# Pseudomonas aeruginosa ATP-binding protein Uup (uup)

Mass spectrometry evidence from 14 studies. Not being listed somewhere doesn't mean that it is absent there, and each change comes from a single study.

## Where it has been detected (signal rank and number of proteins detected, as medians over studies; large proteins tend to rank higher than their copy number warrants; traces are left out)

- cultured cells (Pseudomonas aeruginosa with Pseudomonas phage WCHPA-P1) [no. 450 of 3400 (1 study)]
- cultured cells (Pseudomonas aeruginosa with Pseudomonas phage phiKZ) [no. 790 of 3000 (2 studies, 610 to 970)]
- cultured cells [no. 1000 of 2900 (12 studies, middle half 750 to 1400)]
- intracellular in epithelial cells (Pseudomonas aeruginosa with Homo sapiens) [no. 1900 of 4200 (1 study)]

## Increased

- nutrient-replete growth vs 48 h nitrogen starvation, in Pseudomonas aeruginosa UCBPP-PA14 cells in MOPS minimal medium: 3.5-fold (n=4)